# Hippocampal anionic metabolites of sedentary adult male Fischer 344 rats

These samples come from male F344 rats about six months old that acted as sedentary controls alongside an eight-week progressive treadmill training program. The controls spent brief daily periods on a non-moving treadmill so that handling matched the exercised animals. Hippocampal tissue powder was analysed by ion-pair reversed-phase LC-MS in negative ion mode, a setup suited to nucleotides, coenzymes and phosphorylated intermediates.

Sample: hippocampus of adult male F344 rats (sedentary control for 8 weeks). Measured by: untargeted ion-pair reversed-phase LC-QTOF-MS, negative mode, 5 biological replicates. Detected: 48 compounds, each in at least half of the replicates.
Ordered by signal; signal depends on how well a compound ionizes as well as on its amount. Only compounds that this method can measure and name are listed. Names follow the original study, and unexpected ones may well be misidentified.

Glutathione disulfide; NAD+; UDP-N-acetylglucosamine; NADH; AMP; UDP-glucose; Taurine; ADP; ATP; Xanthine; Fructose 1,6-bisphosphate; NADP+; Acetyl-CoA; FAD; UMP; Glycerol 3-phosphate; GDP; GMP; UDP-glucuronic acid; Hypoxanthine; GTP; Creatine; NADPH; Alanine.
Aspartic acid; Inosine; IMP: found in 4 of 5; Pentose phosphate; Fructose 6-phosphate or Hexose phosphate; Citric acid or Isocitric acid; Lactic acid; Leucine or Isoleucine; Ribose 5-phosphate; CMP; Adenosine; Succinic acid; Methionine; Tyrosine; UDP; UTP; N-Acetylglucosamine 1-phosphate; Glutamine; Pyruvic acid; Valine: found in 4 of 5; Malic acid; Tryptophan: found in 4 of 5; 6-Phosphogluconic acid; Phosphocreatine: found in 3 of 5.

The most intense signals are redox cofactors, adenine nucleotides and UDP-sugars such as UDP-N-acetylglucosamine and UDP-glucose, alongside taurine, an osmolyte that is plentiful in brain. The prominence of glutathione disulfide likely owes much to oxidation of reduced glutathione after sampling and to its strong response, so its rank should not be read as a true concentration. Phosphocreatine sits near the bottom, which fits its rapid breakdown after tissue removal.